== Homo sapiens MAP7 (Ensconsin) (entries 1 to 233 of 467) ==

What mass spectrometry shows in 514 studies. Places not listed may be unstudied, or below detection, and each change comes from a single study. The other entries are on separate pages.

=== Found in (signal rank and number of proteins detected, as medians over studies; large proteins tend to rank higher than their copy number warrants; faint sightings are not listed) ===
alveoli; #350 of 1400 (1 study)
colon goblet cells; #820 of 6800 (1 study)
A549-hACE2 cells; #850 of 6700 (1 study)
A549-hACE2 cells (Homo sapiens with Severe acute respiratory syndrome coronavirus 2); #860 of 6700 (1 study)
entorhinal cortex; #790 of 4800 (1 study)
colorectal adenoma; #840 of 5200 (2 studies, 700 to 970)
RERF-LC-KJ cells; #680 of 3300 (1 study)
LS180 cells; #1300 of 11000 (1 study)
LNCaP AI cells; #1000 of 6700 (1 study)
pancreatic neuroendocrine neoplasm; #1100 of 7000 (1 study)
urothelial cells (Homo sapiens with BK polyomavirus); #1200 of 7500 (1 study)
KM12C cells; #1100 of 6800 (1 study)
hair shaft; #280 of 440 (1 study)
urothelial cells; #1200 of 7500 (1 study)
tumor; #1100 of 6200 (1 study)
CA1 region of hippocampus; #1000 of 5300 (1 study)
kidney tubules; #1000 of 5000 (1 study)
A549 cells (Homo sapiens with Simian adenovirus Y25 with Severe acute respiratory syndrome coronavirus 2); #1200 of 6400 (1 study)
A549 cells (Homo sapiens with Influenza A virus); #1300 of 7100 (4 studies, 830 to 2300)
A549 cells; #1200 of 6300 (27 studies, middle half 1000 to 1800)
VCaP cells; #1200 of 6300 (2 studies, 800 to 1700)
KM12SM cells; #1300 of 6700 (1 study)
GP2d cells; #1200 of 6200 (1 study)
MCF7 and T47D cells; #1400 of 7400 (1 study)
embryonic stem cells; #1400 of 7100 (6 studies, 870 to 3200)
H4 neuroglioma cells; #980 of 3500 (1 study)
BeWo b30 cells; #1100 of 4000 (1 study)
BT-20 cells; #1500 of 8100 (1 study)
SK-BR-3 cells; #1300 of 5600 (3 studies, 520 to 1400)
stem cell-derived islets; #1200 of 4700 (1 study)
iPSC-derived retinal pigment epithelium; #1500 of 7600 (1 study)
A549-ACE2 cells (Homo sapiens with Severe acute respiratory syndrome coronavirus 2); #1300 of 6000 (2 studies, 920 to 1800)
kidney tubulointerstitium; #1500 of 6800 (1 study)
HaCaT cells; #1600 of 8400 (3 studies, 1500 to 5800)
metastatic tumor; #830 of 2100 (1 study)
HaCaT cells (Homo sapiens with Human alphaherpesvirus 1); #1400 of 5800 (1 study)
skin organoid epidermis; #1500 of 7100 (1 study)
A549-ACE2 cells; #1400 of 6000 (2 studies, 1000 to 1800)
22Rv1 cells; #1300 of 5100 (8 studies, middle half 1200 to 2000)
kidney cortex; #1500 of 6200 (1 study)
LS1034 cells; #1700 of 7900 (1 study)
hESC-derived organoids; #1600 of 7200 (1 study)
KM12 cells; #1400 of 5500 (2 studies, 970 to 1900)
Caco-2 cells (Homo sapiens with Severe acute respiratory syndrome coronavirus 2); #1400 of 5100 (4 studies, 910 to 1500)
renal proximal tubular epithelial cells; #1700 of 7500 (1 study)
A431/CCKBR cells; #1200 of 3500 (1 study)
Caco-2 cells; #1400 of 5200 (5 studies, 1100 to 1600)
luminal progenitor cells; #1500 of 5800 (1 study)
Ishikawa cells; #1600 of 6800 (1 study)
dentate gyrus; #1400 of 4900 (1 study)
renal proximal tubular epithelial cells (Homo sapiens with BK polyomavirus); #1700 of 7500 (1 study)
pancreas; #1500 of 5400 (4 studies, 1100 to 2400)
lung; #1900 of 8800 (3 studies, 1800 to 3700)
intestine; #1000 of 2400 (2 studies, 820 to 1200)
Flp-In T-REx 293 cells; #1900 of 8300 (1 study)
Huh7 cells (Homo sapiens with Severe acute respiratory syndrome coronavirus 2); #1400 of 4200 (1 study)
H460 cells; #1100 of 3000 (1 study)
NCI-H1568 cells; #1800 of 7200 (1 study)
A549 cells (Homo sapiens with Influenza B virus); #1500 of 5300 (1 study)
mammary epithelial and breast cancer cell lines; #1400 of 4300 (1 study)
HT-29 cells; #1800 of 7500 (5 studies, 240 to 3500)
prostate tumor orthograft (Homo sapiens with Mus musculus); #1200 of 3000 (1 study)
head and neck squamous cell carcinoma tumor; #2100 of 9200 (1 study)
induced pluripotent stem cells; #1800 of 7300 (18 studies, middle half 1400 to 2400)
low-grade serous ovarian carcinoma cell lines; #1600 of 5500 (1 study)
A549 cells (Homo sapiens with Severe acute respiratory syndrome coronavirus 2); #1500 of 4500 (3 studies, 900 to 1800)
transplanted colon organoids; #1500 of 4700 (1 study)
bronchial epithelial cells (Homo sapiens with Severe acute respiratory syndrome coronavirus 2); #1600 of 5400 (1 study)
colon organoids; #1600 of 5400 (2 studies, 1200 to 2100)
bronchial epithelial cells; #1400 of 3700 (3 studies, 1200 to 1800)
organotypic epidermis; #1800 of 6700 (1 study)
SNU-C5 cells (Homo sapiens with Escherichia coli); #2100 of 9100 (1 study)
bronchial epithelial cells (Homo sapiens with Severe acute respiratory syndrome-related coronavirus); #1700 of 5400 (1 study)
breast; #1700 of 5900 (1 study)
pancreatic islets; #1500 of 4700 (3 studies, 1400 to 1800)
RC-K8 cells; #2000 of 7800 (1 study)
NCM460 cells; #840 of 1300 (1 study)
SW1463 cells; #2100 of 8600 (1 study)
liver spheroids; #1800 of 5900 (1 study)
duodenum; #840 of 1300 (2 studies, 690 to 1000)
MDA-MB-468 cells; #1800 of 6200 (4 studies, 1400 to 2700)
colorectal cancer organoids; #1800 of 6200 (3 studies, 790 to 2700)
colon; #1600 of 4600 (4 studies, 1200 to 3300)
hippocampus; #1500 of 4200 (3 studies, 830 to 2500)
H1299 cells; #1800 of 5700 (2 studies, 1400 to 2200)
H9 embryonic stem cells; #1600 of 4600 (1 study)
Hep3B2.1-7 cells; #2000 of 6600 (1 study)
CD34+ hematopoietic stem/progenitor cells; #2000 of 7000 (1 study)
NCI-H292 cells; #1900 of 6000 (1 study)
A549-ACE2 cells (Homo sapiens with Severe acute respiratory syndrome-related coronavirus); #1800 of 5700 (1 study)
SNU-C5 cells; #2200 of 8000 (1 study)
stem cell-derived cerebral organoids; #1800 of 5600 (1 study)
A549 cells (Homo sapiens with Human adenovirus C serotype 5); #1800 of 5600 (1 study)
HCT-15 cells; #1900 of 5900 (2 studies, 1600 to 2200)
mammary xenograft tumor (Homo sapiens with Mus musculus); #2200 of 8100 (1 study)
MCF-7 cells; #1900 of 5600 (24 studies, middle half 1600 to 2100)
LS174T cells; #1700 of 4700 (2 studies, 1700 to 1800)
perirhinal cortex; #1800 of 4900 (1 study)
SU.86.86 cells; #2300 of 7900 (1 study)
iPSC-derived cardiomyocyte differentiation culture; #1700 of 4400 (1 study)
exocrine pancreas; #2000 of 5800 (2 studies, 1900 to 2000)
embryoid bodies; #2200 of 7200 (1 study)
patient-derived tumoroids; #2100 of 6600 (1 study)
LM3 cells; #1900 of 5300 (1 study)
T-REx-293 cells; #2200 of 7100 (2 studies, 1300 to 3100)
Ramos cells; #2100 of 6800 (1 study)
MFM223 and MDA-MB-231 cells; #2200 of 6900 (1 study)
decidua; #1100 of 1900 (1 study)
keratinocytes; #1700 of 4300 (3 studies, 1500 to 2100)
epidermis of skin equivalent; #1600 of 3700 (1 study)
gastric cancer cell lines; #2300 of 7500 (1 study)
A431 cells; #2400 of 8000 (2 studies, 2400 to 2500)
KYSE-270 cells; #2500 of 8300 (1 study)
ME-1 cells; #2100 of 5800 (1 study)
honeycomb cyst airway; #1700 of 3500 (1 study)
SCC13 cells; #1800 of 4400 (1 study)
esophagus; #2100 of 5800 (3 studies, 2100 to 2300)
OE33 cells; #2100 of 5500 (1 study)
KM12L4a cells; #2100 of 5600 (1 study)
CaOV3 cells; #2000 of 5000 (1 study)
retinal pigment epithelium; #2400 of 7100 (1 study)
brainstem organoids; #1600 of 3000 (1 study)
prefrontal cortex; #2600 of 8500 (1 study)
mobilized peripheral blood CD34+ cells; #2600 of 8300 (1 study)
intestinal organoid monolayers (Homo sapiens with microbial community); #2300 of 6300 (1 study)
PEO1 cells; #2300 of 6300 (1 study)
iPS cells; #1700 of 3400 (5 studies, 840 to 4500)
tumor interstitial fluid; #1400 of 2200 (1 study)
UT-7 cells; #2300 of 5900 (1 study)
nasal epithelium ALI culture (Homo sapiens with Severe acute respiratory syndrome coronavirus 2); #2000 of 4300 (1 study)
nasal epithelium ALI culture; #2000 of 4300 (1 study)
colon mucosa; #1900 of 4200 (1 study)
HEK293 Flp-In cells; #2700 of 8400 (1 study)
enteroids; #2400 of 6300 (1 study)
HCT116 cells; #2400 of 6500 (20 studies, middle half 2200 to 3000)
MCF10A cells; #2500 of 6800 (6 studies, 1700 to 4900)
DLD-1 cells; #2100 of 4600 (7 studies, 1600 to 4800)
breast tumor; #2100 of 4700 (4 studies, 1400 to 2100)
kidney; #2000 of 4200 (4 studies, 1200 to 2900)
SW480 cells; #2700 of 7400 (6 studies, 1700 to 4900)
pancreatic duct-like organoids; #2200 of 5200 (2 studies, 1600 to 2800)
Calu-3 cells (Homo sapiens with Severe acute respiratory syndrome coronavirus 2); #2700 of 7400 (3 studies, 1900 to 3700)
LNCaP cells; #2500 of 6100 (6 studies, 1300 to 3600)
cerebral cortex; #2500 of 6200 (2 studies, 2100 to 2900)
skin tumor; #2600 of 6500 (1 study)
rectal cancer; #2000 of 4000 (1 study)
Calu-3 cells; #2800 of 7400 (2 studies, 2000 to 3600)
hepatocytes; #2200 of 4500 (5 studies, 1900 to 2700)
prostate cancer cells; #3000 of 8400 (2 studies, 2300 to 3600)
BT-474 cells; #2500 of 5800 (4 studies, 1600 to 5400)
KCNR cells; #3000 of 8700 (1 study)
T47D cells; #2400 of 5600 (5 studies, 1200 to 3100)
JHOC-5 cells; #2700 of 6900 (2 studies, 2700 to 2800)
jejunal enterocytes; #2600 of 6200 (1 study)
prostate cancer organoids; #2800 of 7100 (1 study)
lung tumor; #2700 of 6800 (2 studies, 2500 to 2900)
metastatic pancreatic ductal adenocarcinoma tumor; #2800 of 7000 (1 study)
CHLA-266 cells; #1700 of 2700 (1 study)
liver metastasis; #2800 of 7000 (1 study)
RMG-1 cells; #1700 of 2500 (1 study)
melanoma; #2900 of 7300 (1 study)
NIH:OVCAR-3 cells; #2400 of 4900 (1 study)
colon cancer cells; #2600 of 6100 (1 study)
pancreatic β-like cell spheroids; #1600 of 2400 (1 study)
exocrine pancreas parenchyma; #2600 of 5900 (1 study)
HEK293 cells; #2900 of 7100 (32 studies, middle half 2200 to 3300)
anterior lens capsule; #2600 of 5500 (1 study)
oral squamous cell carcinoma; #2300 of 4600 (1 study)
colorectal tumor; #2700 of 6100 (3 studies, 1900 to 2700)
HEL cells; #2600 of 5500 (1 study)
Flp-In 293 cells; #3000 of 7700 (1 study)
KG-1a cells; #2700 of 6000 (1 study)
liver; #2500 of 5100 (10 studies, middle half 2200 to 3100)
SiHa cells (Homo sapiens with Human papillomavirus type 16); #2200 of 3900 (1 study)
trophoblast stem cells; #2600 of 5200 (2 studies, 2400 to 2700)
foreskin fibroblasts; #3000 of 7200 (1 study)
TT cells; #3200 of 8100 (1 study)
kidney tubular epithelial cells; #3400 of 9200 (1 study)
HGEK-16 gingival keratinocytes (Homo sapiens with Aggregatibacter actinomycetemcomitans); #2100 of 3300 (1 study)
pancreatic stroma; #2600 of 5300 (1 study)
pancreatic tumor; #3300 of 8200 (2 studies, 2700 to 3800)
SW620 cells; #3000 of 6800 (3 studies, 1700 to 3300)
HBEC3-KT cells; #2500 of 4600 (1 study)
HPAC cells; #2900 of 6100 (1 study)
white matter; #2700 of 5200 (2 studies, 2300 to 3000)
intestinal epithelial cell monolayers; #2700 of 5500 (1 study)
SNU-423 cells; #3000 of 6600 (1 study)
ARPE-19 cells; #3400 of 8300 (1 study)
testis; #2800 of 5700 (1 study)
Panc 10.05 cells; #2800 of 5500 (1 study)
NCI-H838 cells; #2100 of 3100 (1 study)
ChiPS4 cells; #2400 of 3900 (1 study)
BE(2)-C cells; #3300 of 7400 (1 study)
NCI-H2030 cells; #2900 of 5600 (2 studies, 2300 to 3500)
glioblastoma; #3500 of 8300 (2 studies, 2800 to 4300)
brain; #2800 of 5100 (3 studies, 2600 to 4100)
leukemic stem/progenitor cells; #3400 of 7800 (1 study)
HGEK-16 gingival keratinocytes (Homo sapiens with Aggregatibacter aphrophilus); #2200 of 3300 (1 study)
cerebral organoids; #3100 of 6100 (3 studies, 1400 to 4500)
SH-SY5Y cells; #3300 of 7300 (6 studies, 2600 to 4100)
JSQ-3 cells; #2200 of 3300 (1 study)
EGI-1 cells; #3000 of 5800 (1 study)
MM.1S cells; #3300 of 6900 (4 studies, 2900 to 4500)
urothelial tumoroids; #2400 of 3800 (1 study)
ovarian carcinoma; #2600 of 4400 (1 study)
K562 cells; #3300 of 6900 (10 studies, middle half 2400 to 4200)
EBC-1 cells; #3400 of 7100 (1 study)
PANC-1 cells; #3700 of 8400 (3 studies, 3600 to 5200)
jejunal mucosa; #3200 of 6400 (1 study)
HAP1 cells; #3400 of 7200 (8 studies, middle half 2600 to 3800)
urothelial tumor cells; #2500 of 3700 (1 study)
primary hepatocytes; #3000 of 5400 (2 studies, 2500 to 3400)
stratum corneum; #2400 of 3500 (1 study)
choroid plexus organoids; #3200 of 6300 (1 study)
HEK293T cells; #3300 of 6400 (20 studies, middle half 2200 to 3900)
adrenal gland; #3200 of 6300 (1 study)
H441 cells; #3600 of 7700 (2 studies)
MDA-MB-231 cells; #3300 of 6500 (4 studies, 2500 to 4400)
pluripotent stem cells; #3100 of 5600 (1 study)
induced hepatocytes; #3100 of 5900 (1 study)
PC-3 cells; #3600 of 7500 (5 studies, 3400 to 4400)
bronchoalveolar lavage fluid; #2800 of 4600 (1 study)
AGS cells; #3000 of 5300 (3 studies, 2400 to 3800)
Merkel cell carcinoma xenograft tumor (Homo sapiens with Mus musculus); #4300 of 11000 (1 study)
iPSC-derived neurons; #3200 of 5700 (2 studies, 2400 to 4000)
HEK293T cells (Homo sapiens with Severe acute respiratory syndrome coronavirus 2); #3100 of 5200 (1 study)
SK-N-BE(2) cells; #3700 of 7600 (1 study)
TEX cells; #3500 of 6800 (1 study)
OECM-1 cells; #3500 of 6700 (1 study)
bone marrow plasma cells; #3400 of 5900 (1 study)
skin; #3000 of 4700 (3 studies, 1200 to 3500)
Mast97 cells; #4100 of 8700 (1 study)
BT-549 cells; #3700 of 7000 (1 study)